**Proteasome regulatory non-ATPase subunit 5, putative (Tc00.1047053506977.90) in Trypanosoma cruzi**

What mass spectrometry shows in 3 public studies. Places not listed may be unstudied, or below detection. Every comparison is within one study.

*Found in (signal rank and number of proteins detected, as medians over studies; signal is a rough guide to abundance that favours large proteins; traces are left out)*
- epimastigotes — #590 of 7500 (1 study)
- cultured cells (Trypanosoma cruzi with Rattus norvegicus) — #530 of 3100 (1 study)
- amastigotes — #760 of 4700 (1 study)
- trypomastigotes — #740 of 3400 (1 study)
- cultured cells — #970 of 2600 (2 studies, 910 to 1000)

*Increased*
- metacyclic trypomastigotes vs epimastigotes [Trypanosoma cruzi Sylvio X10 metacyclic trypomastigotes purified from culture vs Trypanosoma cruzi Sylvio X10 epimastigotes from axenic culture]: 1.6× (n=4)
- amastigotes vs epimastigotes [Trypanosoma cruzi Sylvio X10 amastigotes purified from infected H9-C2 cardiomyocyte cultures vs Trypanosoma cruzi Sylvio X10 epimastigotes from axenic culture]: 1.9× (n=4)
- cell-derived trypomastigotes vs epimastigotes [Trypanosoma cruzi Sylvio X10 cell culture-derived trypomastigotes from infected H9-C2 cardiomyocyte cultures vs Trypanosoma cruzi Sylvio X10 epimastigotes from axenic culture]: 1.9× (n=4)